## Homo sapiens Cryptochrome-1 (CRY1) [Q16526]

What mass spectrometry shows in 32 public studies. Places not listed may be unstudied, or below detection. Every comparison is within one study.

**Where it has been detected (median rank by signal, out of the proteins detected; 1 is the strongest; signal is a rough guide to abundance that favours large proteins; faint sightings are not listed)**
• pancreatic cancer cells	#2100 of 6300 (1 study)
• SEM cells	#4000 of 8100 (1 study)
• K029A cells	#4400 of 6600 (1 study)
• LM2 cells	#5100 of 7400 (1 study)
• Jurkat cells	#5300 of 7700 (1 study)
• MAST109 cells	#5600 of 8700 (1 study)
• HT-1080 cells	#5700 of 8900 (1 study)
• Mast97 cells	#5800 of 8700 (1 study)
• SH-SY5Y cells	#6300 of 9400 (1 study)
• A375 cells	#6200 of 9000 (1 study)

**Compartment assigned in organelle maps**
• nucleus	NCI-H1568 cells, NCI-H1975 cells, NCI-H2009 cells, NCI-H727 cells
• nucleosol	HCC827 cells, MCF7 cells, NCI-H322 cells

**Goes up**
• WEHI-092 (10 µM, 6 h) vs DMSO, in human DLD-1 colorectal cancer cells: 2x (n=5)
• WEHI-092 (6 h) vs DMSO, in human DLD-1 colorectal adenocarcinoma cells: 2x (n=5)
• MLN4924 (2 µM, 24 h) vs DMSO, in human HEK293T cells: 3.2x (n=3)
• MLN4924 vs DMSO in complete medium, in human HEK293T cells: 5.1x (n=4)
• elesclomol with CuCl2 vs vehicle (DMSO), in human HT-1080 fibrosarcoma cells: 1.4x (n=3)
• pitavastatin (24 h) vs DMSO, in BRAF-inhibitor resistant cells, in human K029A melanoma cells: 1.3x (n=3)
• large cell neuroendocrine carcinoma vs adenocarcinoma, in early-stage non-small cell lung cancer tumours: 1.3x (n=10)
• co-culture with neural progenitor cells vs spheroids alone, in human MCF-7 breast cancer cells FACS-sorted from 3D spheroids: 1.6x (n=4)

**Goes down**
• 6 Gy irradiation (48 h) vs untreated, in PBRM1 knockout cells, in human 1BR3-hTERT immortalized fibroblasts: 2.3x (n=2)
• gefitinib (48 h) vs untreated, both with control siRNA, in human A431 epidermoid carcinoma cells: 1.3x (n=3)
• Torin vs DMSO, in cultured human cells (FamB set): 1.3x (n=4)
• embryoid body differentiation vs undifferentiated stem cells, in embryoid bodies differentiated from human HS980 embryonic stem cells vs human HS980 embryonic stem cells: 1.4x (n=3)
• doxycycline-induced SPG7 E409Q vs uninduced (DMSO), in human HEK cells with inducible His-tagged SPG7: 1.5x (n=5)
• Inflachromene (5 days) vs untreated, in proliferative early-passage human IMR90 lung fibroblasts: quantified only in untreated (n=3)
• serum starvation (0.01% FBS, 1 day) vs complete medium, in proliferative early-passage human IMR90 lung fibroblasts: 2x (n=3)
• hydrogen peroxide (2 h, lysed 24 h later) vs untreated, in proliferative early-passage human IMR90 lung fibroblasts: quantified only in untreated (n=3)
• day 4 vs day 0 of neuronal differentiation, in H9 human embryonic stem cells differentiating into induced neurons by NGN2 induction: 1.4x (n=2)
• day 8 vs day 0 of neuronal differentiation, in H9 human embryonic stem cells differentiating into induced neurons by NGN2 induction: 1.5x (n=2)
• day 10 vs day 0 of neuronal differentiation, in H9 human embryonic stem cells differentiating into induced neurons by NGN2 induction: 1.4x (n=2)
• day 12 vs day 0 of neuronal differentiation, in H9 human embryonic stem cells differentiating into induced neurons by NGN2 induction: 1.4x (n=2)
• day 10 of neuronal differentiation vs undifferentiated iPSCs, in human KOLF2.1J iPSCs differentiated into neurons in culture: 1.6x (n=5)
• day 14 of neuronal differentiation vs undifferentiated iPSCs, in human KOLF2.1J iPSCs differentiated into neurons in culture: 1.6x (n=5)
• day 21 of neuronal differentiation vs undifferentiated iPSCs, in human KOLF2.1J iPSCs differentiated into neurons in culture: 1.8x (n=5)
• day 28 of neuronal differentiation vs undifferentiated iPSCs, in human KOLF2.1J iPSCs differentiated into neurons in culture: 1.9x (n=5)
• pitavastatin plus GGPP vs pitavastatin alone, in BRAF-inhibitor resistant cells, in human K029A melanoma cells: 1.4x (n=3)
• compound T (48 h) vs DMSO, in human NCI-H660 cells: 1.5x (n=3)
• RMC-7977 (168 h) vs DMSO, in human PANC-1 pancreatic cancer cells: 1.6x (n=3)

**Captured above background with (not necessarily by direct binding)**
• H1.2 pull-down vs empty beads, in Strep-Tactin pull-downs from human HEK293T cell lysate: quantified only in H1.2 (n=3)
• H1.2 pull-down vs beads only, in Strep-tag pull-downs from human HEK293T cell lysate with recombinant H1.2 bait vs Strep-tag pull-downs from human HEK293T cell lysate with no bait protein: quantified only in H1.2 wild-type (n=3)
• ARNTL pull-down vs IgG, cells treated with enzalutamide for 48 h, in RIME pull-downs from human LNCaP prostate cancer cells: quantified only in ARNTL enzalutamide (n=4)

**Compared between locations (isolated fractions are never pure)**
• PC3 vs 22RV1 cells, both vehicle controls in full medium, in Homo sapiens: 12x lower (n=2)

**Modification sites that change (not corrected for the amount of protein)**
• S568 phosphorylation (Q16526): 10% serum (10 min) vs untreated, in human BT-474 cells: 3.2x higher (n=4)
• S568 phosphorylation (Q16526): 10% serum (10 min) vs untreated, in human cardiac myocytes (HCM) in culture: 4.4x higher (n=4)
• S568 phosphorylation (Q16526): cisplatin for 24 h vs untreated, V5 control cells, in human OVCAR5 ovarian cancer cells: 2.1x higher (n=4)